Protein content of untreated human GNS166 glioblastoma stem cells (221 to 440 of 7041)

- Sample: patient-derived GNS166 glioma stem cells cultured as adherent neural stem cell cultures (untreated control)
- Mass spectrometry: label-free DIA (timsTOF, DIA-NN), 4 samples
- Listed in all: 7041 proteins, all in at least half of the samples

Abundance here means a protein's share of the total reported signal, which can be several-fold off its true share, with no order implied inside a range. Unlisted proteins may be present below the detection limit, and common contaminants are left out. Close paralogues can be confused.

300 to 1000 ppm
{"Gene name": "ACTN1", "Protein name": "Alpha-actinin-1"}
{"Gene name": "ACTR1A", "Protein name": "Alpha-centractin"}
{"Gene name": "AKR1A1", "Protein name": "Aldo-keto reductase family 1 member A1"}
{"Gene name": "AKR1B1", "Protein name": "Aldo-keto reductase family 1 member B1"}
{"Gene name": "ALYREF", "Protein name": "THO complex subunit 4"}
{"Gene name": "ANP32A", "Protein name": "Acidic leucine-rich nuclear phosphoprotein 32 family member A"}
{"Gene name": "AP2B1", "Protein name": "AP-2 complex subunit beta"}
{"Gene name": "APEX1", "Protein name": "DNA repair nuclease/redox regulator APEX1"}
{"Gene name": "API5", "Protein name": "Apoptosis inhibitor 5"}
{"Gene name": "ARF5", "Protein name": "ADP-ribosylation factor 5"}
{"Gene name": "ARL3", "Protein name": "ADP-ribosylation factor-like protein 3"}
{"Gene name": "ARL6IP5", "Protein name": "PRA1 family protein 3"}
{"Gene name": "ARPC4", "Protein name": "Actin-related protein 2/3 complex subunit 4"}
{"Gene name": "ATG3", "Protein name": "Ubiquitin-like-conjugating enzyme ATG3"}
{"Gene name": "ATP1A1", "Protein name": "Sodium/potassium-transporting ATPase subunit alpha-1"}
{"Gene name": "ATP5MF", "Protein name": "ATP synthase F(0) complex subunit f, mitochondrial"}
{"Gene name": "ATP5PO", "Protein name": "ATP synthase peripheral stalk subunit OSCP, mitochondrial"}
{"Gene name": "BLVRA", "Protein name": "Biliverdin reductase A"}
{"Gene name": "BSG", "Protein name": "Basigin"}
{"Gene name": "CALR", "Protein name": "Calreticulin"}
{"Gene name": "CAND1", "Protein name": "Cullin-associated NEDD8-dissociated protein 1"}
{"Gene name": "CANX", "Protein name": "Calnexin"}
{"Gene name": "CAPZB", "Protein name": "F-actin-capping protein subunit beta"}
{"Gene name": "CAV1", "Protein name": "Caveolin-1"}
{"Gene name": "CAVIN1", "Protein name": "Caveolae-associated protein 1"}
{"Gene name": "CCT2", "Protein name": "T-complex protein 1 subunit beta"}
{"Gene name": "CCT4", "Protein name": "T-complex protein 1 subunit delta"}
{"Gene name": "CCT6A", "Protein name": "T-complex protein 1 subunit zeta"}
{"Gene name": "CCT7", "Protein name": "T-complex protein 1 subunit eta"}
{"Gene name": "CD63", "Protein name": "CD63 antigen"}
{"Gene name": "CDKN2A", "Protein name": "Tumor suppressor ARF"}
{"Gene name": "CEPT1", "Protein name": "Choline/ethanolaminephosphotransferase 1"}
{"Gene name": "CMPK1", "Protein name": "UMP-CMP kinase"}
{"Gene name": "CNN2", "Protein name": "Calponin-2"}
{"Gene name": "COX4I1", "Protein name": "Cytochrome c oxidase subunit 4 isoform 1, mitochondrial"}
{"Gene name": "CSE1L", "Protein name": "Exportin-2"}
{"Gene name": "CTNNA1", "Protein name": "Catenin alpha-1"}
{"Gene name": "CUL4B", "Protein name": "Cullin-4B"}
{"Gene name": "CYB5R3", "Protein name": "NADH-cytochrome b5 reductase 3"}
{"Gene name": "DARS1", "Protein name": "Aspartate--tRNA ligase, cytoplasmic"}
{"Gene name": "DDX3X", "Protein name": "ATP-dependent RNA helicase DDX3X"}
{"Gene name": "DDX5", "Protein name": "Probable ATP-dependent RNA helicase DDX5"}
{"Gene name": "DDX6", "Protein name": "Probable ATP-dependent RNA helicase DDX6"}
{"Gene name": "DEK", "Protein name": "Protein DEK"}
{"Gene name": "DHX15", "Protein name": "ATP-dependent RNA helicase DHX15"}
{"Gene name": "DPYSL2", "Protein name": "Dihydropyrimidinase-related protein 2"}
{"Gene name": "DPYSL3", "Protein name": "Dihydropyrimidinase-related protein 3"}
{"Gene name": "DPYSL4", "Protein name": "Dihydropyrimidinase-related protein 4"}
{"Gene name": "DSTN", "Protein name": "Destrin"}
{"Gene name": "DYNC1H1", "Protein name": "Cytoplasmic dynein 1 heavy chain 1"}
{"Gene name": "EEF1D", "Protein name": "Elongation factor 1-delta"}
{"Gene name": "EHD1", "Protein name": "EH domain-containing protein 1"}
{"Gene name": "EHD4", "Protein name": "EH domain-containing protein 4"}
{"Gene name": "EIF2S3", "Protein name": "Eukaryotic translation initiation factor 2 subunit 3"}
{"Gene name": "EIF3A", "Protein name": "Eukaryotic translation initiation factor 3 subunit A"}
{"Gene name": "EIF3B", "Protein name": "Eukaryotic translation initiation factor 3 subunit B"}
{"Gene name": "EIF3C", "Protein name": "Eukaryotic translation initiation factor 3 subunit C"}
{"Gene name": "EIF3E", "Protein name": "Eukaryotic translation initiation factor 3 subunit E"}
{"Gene name": "EIF5A", "Protein name": "Eukaryotic translation initiation factor 5A-1"}
{"Gene name": "EIF6", "Protein name": "Eukaryotic translation initiation factor 6"}
{"Gene name": "ELAVL1", "Protein name": "ELAV-like protein 1"}
{"Gene name": "ELOVL5", "Protein name": "Very long chain fatty acid elongase 5"}
{"Gene name": "EMD", "Protein name": "Emerin"}
{"Gene name": "EPHA2", "Protein name": "Ephrin type-A receptor 2"}
{"Gene name": "ESYT1", "Protein name": "Extended synaptotagmin-1"}
{"Gene name": "ETF1", "Protein name": "Eukaryotic peptide chain release factor subunit 1"}
{"Gene name": "FARSB", "Protein name": "Phenylalanine--tRNA ligase beta subunit"}
{"Gene name": "FAU", "Protein name": "Ubiquitin-like FUBI-ribosomal protein eS30 fusion protein"}
{"Gene name": "FBL", "Protein name": "rRNA 2'-O-methyltransferase fibrillarin"}
{"Gene name": "FDPS", "Protein name": "Farnesyl pyrophosphate synthase"}
{"Gene name": "FH", "Protein name": "Fumarate hydratase, mitochondrial"}
{"Gene name": "FUBP1", "Protein name": "Far upstream element-binding protein 1"}
{"Gene name": "GDI1", "Protein name": "Rab GDP dissociation inhibitor alpha"}
{"Gene name": "GMDS", "Protein name": "GDP-mannose 4,6 dehydratase"}
{"Gene name": "GNAI2", "Protein name": "Guanine nucleotide-binding protein G(i) subunit alpha-2"}
{"Gene name": "GNB1", "Protein name": "Guanine nucleotide-binding protein G(I)/G(S)/G(T) subunit beta-1"}
{"Gene name": "GOT1", "Protein name": "Aspartate aminotransferase, cytoplasmic"}
{"Gene name": "GOT2", "Protein name": "Aspartate aminotransferase, mitochondrial"}
{"Gene name": "GSTM3", "Protein name": "Glutathione S-transferase Mu 3"}
{"Gene name": "H1-5", "Protein name": "Histone H1.5"}
{"Gene name": "H2AC18", "Protein name": "Histone H2A type 2-A"}
{"Gene name": "HADHA", "Protein name": "Trifunctional enzyme subunit alpha, mitochondrial"}
{"Gene name": "HADHB", "Protein name": "Trifunctional enzyme subunit beta, mitochondrial"}
{"Gene name": "HDAC2", "Protein name": "Histone deacetylase 2"}
{"Gene name": "HK1", "Protein name": "Hexokinase-1"}
{"Gene name": "HLA-A", "Protein name": "HLA class I histocompatibility antigen, A alpha chain"}
{"Gene name": "HLA-B", "Protein name": "HLA class I histocompatibility antigen, B alpha chain"}
{"Gene name": "HMGA1", "Protein name": "High mobility group protein HMG-I/HMG-Y"}
{"Gene name": "HMGB1", "Protein name": "High mobility group protein B1"}
{"Gene name": "HMGB2", "Protein name": "High mobility group protein B2"}
{"Gene name": "HNRNPA3", "Protein name": "Heterogeneous nuclear ribonucleoprotein A3"}
{"Gene name": "HNRNPAB", "Protein name": "Heterogeneous nuclear ribonucleoprotein A/B"}
{"Gene name": "HNRNPL", "Protein name": "Heterogeneous nuclear ribonucleoprotein L"}
{"Gene name": "HNRNPR", "Protein name": "Heterogeneous nuclear ribonucleoprotein R"}
{"Gene name": "HNRNPUL2", "Protein name": "Heterogeneous nuclear ribonucleoprotein U-like protein 2"}
{"Gene name": "HPRT1", "Protein name": "Hypoxanthine-guanine phosphoribosyltransferase"}
{"Gene name": "HSPA4", "Protein name": "Heat shock 70 kDa protein 4"}
{"Gene name": "HSPB1", "Protein name": "Heat shock protein beta-1"}
{"Gene name": "HSPE1", "Protein name": "10 kDa heat shock protein, mitochondrial"}
{"Gene name": "IARS1", "Protein name": "Isoleucine--tRNA ligase, cytoplasmic"}
{"Gene name": "ILF2", "Protein name": "Interleukin enhancer-binding factor 2"}
{"Gene name": "ITGA3", "Protein name": "Integrin alpha-3"}
{"Gene name": "ITGB1", "Protein name": "Integrin beta-1"}
{"Gene name": "KHDRBS1", "Protein name": "KH domain-containing, RNA-binding, signal transduction-associated protein 1"}
{"Gene name": "KHSRP", "Protein name": "Far upstream element-binding protein 2"}
{"Gene name": "KPNB1", "Protein name": "Importin subunit beta-1"}
{"Gene name": "LAP3", "Protein name": "Cytosol aminopeptidase"}
{"Gene name": "LARS1", "Protein name": "Leucine--tRNA ligase, cytoplasmic"}
{"Gene name": "LGALS1", "Protein name": "Galectin-1"}
{"Gene name": "LMNB1", "Protein name": "Lamin-B1"}
{"Gene name": "MACROH2A1", "Protein name": "Core histone macro-H2A.1"}
{"Gene name": "MAGOH/MAGOHB", "Protein name": "Protein mago nashi homolog"}
{"Gene name": "MAP1B", "Protein name": "Microtubule-associated protein 1B"}
{"Gene name": "MAT2A", "Protein name": "S-adenosylmethionine synthase isoform type-2"}
{"Gene name": "MCM2", "Protein name": "DNA replication licensing factor MCM2"}
{"Gene name": "MPDU1", "Protein name": "Mannose-P-dolichol utilization defect 1 protein"}
{"Gene name": "MRPS34", "Protein name": "Small ribosomal subunit protein mS34"}
{"Gene name": "MSN", "Protein name": "Moesin"}
{"Gene name": "MYADM", "Protein name": "Myeloid-associated differentiation marker"}
{"Gene name": "NCL", "Protein name": "Nucleolin"}
{"Gene name": "NES", "Protein name": "Nestin"}
{"Gene name": "NIBAN2", "Protein name": "Protein Niban 2"}
{"Gene name": "NME1", "Protein name": "Nucleoside diphosphate kinase A"}
{"Gene name": "NPM1", "Protein name": "Nucleophosmin"}
{"Gene name": "NSDHL", "Protein name": "Sterol-4-alpha-carboxylate 3-dehydrogenase, decarboxylating"}
{"Gene name": "OAT", "Protein name": "Ornithine aminotransferase, mitochondrial"}
{"Gene name": "OGDH", "Protein name": "2-oxoglutarate dehydrogenase complex component E1"}
{"Gene name": "OSTC", "Protein name": "Oligosaccharyltransferase complex subunit OSTC"}
{"Gene name": "PA2G4", "Protein name": "Proliferation-associated protein 2G4"}
{"Gene name": "PAFAH1B3", "Protein name": "Platelet-activating factor acetylhydrolase IB subunit alpha1"}
{"Gene name": "PAICS", "Protein name": "Bifunctional phosphoribosylaminoimidazole carboxylase/phosphoribosylaminoimidazole succinocarboxamide synthetase"}
{"Gene name": "PARP1", "Protein name": "Poly [ADP-ribose] polymerase 1"}
{"Gene name": "PBK", "Protein name": "Lymphokine-activated killer T-cell-originated protein kinase"}
{"Gene name": "PCNA", "Protein name": "Proliferating cell nuclear antigen"}
{"Gene name": "PDHA1", "Protein name": "Pyruvate dehydrogenase E1 component subunit alpha, somatic form, mitochondrial"}
{"Gene name": "PDIA4", "Protein name": "Protein disulfide-isomerase A4"}
{"Gene name": "PDIA6", "Protein name": "Protein disulfide-isomerase A6"}
{"Gene name": "PDLIM5", "Protein name": "PDZ and LIM domain protein 5"}
{"Gene name": "PFKP", "Protein name": "ATP-dependent 6-phosphofructokinase, platelet type"}
{"Gene name": "PGAM1", "Protein name": "Phosphoglycerate mutase 1"}
{"Gene name": "PGRMC1", "Protein name": "Membrane-associated progesterone receptor component 1"}
{"Gene name": "PHB2", "Protein name": "Prohibitin-2"}
{"Gene name": "PLP2", "Protein name": "Proteolipid protein 2"}
{"Gene name": "PLS3", "Protein name": "Plastin-3"}
{"Gene name": "PPIB", "Protein name": "Peptidyl-prolyl cis-trans isomerase B"}
{"Gene name": "PPP2CA", "Protein name": "Serine/threonine-protein phosphatase 2A catalytic subunit alpha isoform"}
{"Gene name": "PRDX2", "Protein name": "Peroxiredoxin-2"}
{"Gene name": "PRDX3", "Protein name": "Thioredoxin-dependent peroxide reductase, mitochondrial"}
{"Gene name": "PRDX4", "Protein name": "Peroxiredoxin-4"}
{"Gene name": "PRKCSH", "Protein name": "Glucosidase 2 subunit beta"}
{"Gene name": "PRMT5", "Protein name": "Protein arginine N-methyltransferase 5"}
{"Gene name": "PSAT1", "Protein name": "Phosphoserine aminotransferase"}
{"Gene name": "PSMA4", "Protein name": "Proteasome subunit alpha type-4"}
{"Gene name": "PSMA6", "Protein name": "Proteasome subunit alpha type-6"}
{"Gene name": "PSMC3", "Protein name": "26S proteasome regulatory subunit 6A"}
{"Gene name": "PSMD2", "Protein name": "26S proteasome non-ATPase regulatory subunit 2"}
{"Gene name": "PSMD3", "Protein name": "26S proteasome non-ATPase regulatory subunit 3"}
{"Gene name": "PTGES3", "Protein name": "Prostaglandin E synthase 3"}
{"Gene name": "PTPN1", "Protein name": "Tyrosine-protein phosphatase non-receptor type 1"}
{"Gene name": "RAB1A", "Protein name": "Ras-related protein Rab-1A"}
{"Gene name": "RAB7A", "Protein name": "Ras-related protein Rab-7a"}
{"Gene name": "RBBP7", "Protein name": "Histone-binding protein RBBP7"}
{"Gene name": "RCC1", "Protein name": "Regulator of chromosome condensation"}
{"Gene name": "RHOA", "Protein name": "Transforming protein RhoA"}
{"Gene name": "RNH1", "Protein name": "Ribonuclease inhibitor"}
{"Gene name": "RPL10A", "Protein name": "Large ribosomal subunit protein uL1"}
{"Gene name": "RPL19", "Protein name": "Large ribosomal subunit protein eL19"}
{"Gene name": "RPL24", "Protein name": "Large ribosomal subunit protein eL24"}
{"Gene name": "RPL27", "Protein name": "Large ribosomal subunit protein eL27"}
{"Gene name": "RPL28", "Protein name": "Large ribosomal subunit protein eL28"}
{"Gene name": "RPL29", "Protein name": "Large ribosomal subunit protein eL29"}
{"Gene name": "RPL34", "Protein name": "Large ribosomal subunit protein eL34"}
{"Gene name": "RPL35", "Protein name": "Large ribosomal subunit protein uL29"}
{"Gene name": "RPL37A", "Protein name": "Large ribosomal subunit protein eL43"}
{"Gene name": "RPL39/RPL39P5", "Protein name": "Large ribosomal subunit protein eL39"}
{"Gene name": "RPL5", "Protein name": "Large ribosomal subunit protein uL18"}
{"Gene name": "RPL9", "Protein name": "Large ribosomal subunit protein uL6"}
{"Gene name": "RPN2", "Protein name": "Dolichyl-diphosphooligosaccharide--protein glycosyltransferase subunit 2"}
{"Gene name": "RPS10", "Protein name": "Small ribosomal subunit protein eS10"}
{"Gene name": "RPS13", "Protein name": "Small ribosomal subunit protein uS15"}
{"Gene name": "RPS2", "Protein name": "Small ribosomal subunit protein uS5"}
{"Gene name": "RPS20", "Protein name": "Small ribosomal subunit protein uS10"}
{"Gene name": "RPS25", "Protein name": "Small ribosomal subunit protein eS25"}
{"Gene name": "RPS27", "Protein name": "Small ribosomal subunit protein eS27"}
{"Gene name": "RPS6", "Protein name": "Small ribosomal subunit protein eS6"}
{"Gene name": "RTCB", "Protein name": "RNA-splicing ligase RtcB homolog"}
{"Gene name": "RTN4", "Protein name": "Reticulon-4"}
{"Gene name": "RUVBL1", "Protein name": "RuvB-like 1"}
{"Gene name": "S100A10", "Protein name": "Protein S100-A10"}
{"Gene name": "SACM1L", "Protein name": "Phosphatidylinositol-3-phosphatase SAC1"}
{"Gene name": "SARS1", "Protein name": "Serine--tRNA ligase, cytoplasmic"}
{"Gene name": "SEC22B", "Protein name": "Vesicle-trafficking protein SEC22b"}
{"Gene name": "SF3B1", "Protein name": "Splicing factor 3B subunit 1"}
{"Gene name": "SFPQ", "Protein name": "Splicing factor, proline- and glutamine-rich"}
{"Gene name": "SLC25A1", "Protein name": "Tricarboxylate transport protein, mitochondrial"}
{"Gene name": "SND1", "Protein name": "Staphylococcal nuclease domain-containing protein 1"}
{"Gene name": "SNRNP70", "Protein name": "U1 small nuclear ribonucleoprotein 70 kDa"}
{"Gene name": "SNRPB", "Protein name": "Small nuclear ribonucleoprotein-associated proteins B and B'"}
{"Gene name": "SORBS2", "Protein name": "Sorbin and SH3 domain-containing protein 2"}
{"Gene name": "SRSF1", "Protein name": "Serine/arginine-rich splicing factor 1"}
{"Gene name": "SSR4", "Protein name": "Translocon-associated protein subunit delta"}
{"Gene name": "SSRP1", "Protein name": "FACT complex subunit SSRP1"}
{"Gene name": "SURF4", "Protein name": "Surfeit locus protein 4"}
{"Gene name": "TCP1", "Protein name": "T-complex protein 1 subunit alpha"}
{"Gene name": "TLN1", "Protein name": "Talin-1"}
{"Gene name": "TMED10", "Protein name": "Transmembrane emp24 domain-containing protein 10"}
{"Gene name": "TMEM33", "Protein name": "Transmembrane protein 33"}
{"Gene name": "TMEM43", "Protein name": "Transmembrane protein 43"}
{"Gene name": "TPM1", "Protein name": "Tropomyosin alpha-1 chain"}
{"Gene name": "TPM3", "Protein name": "Tropomyosin alpha-3 chain"}
{"Gene name": "TRIM28", "Protein name": "Transcription intermediary factor 1-beta"}
{"Gene name": "TUBB2B", "Protein name": "Tubulin beta-2B chain"}
{"Gene name": "TUFM", "Protein name": "Elongation factor Tu, mitochondrial"}
{"Gene name": "TXNDC5", "Protein name": "Thioredoxin domain-containing protein 5"}
{"Gene name": "TXNRD1", "Protein name": "Thioredoxin reductase 1, cytoplasmic"}
{"Gene name": "VAPA", "Protein name": "Vesicle-associated membrane protein-associated protein A"}
{"Gene name": "VCL", "Protein name": "Vinculin"}
{"Gene name": "WDR1", "Protein name": "WD repeat-containing protein 1"}
{"Gene name": "XPO1", "Protein name": "Exportin-1"}
{"Gene name": "YARS1", "Protein name": "Tyrosine--tRNA ligase, cytoplasmic"}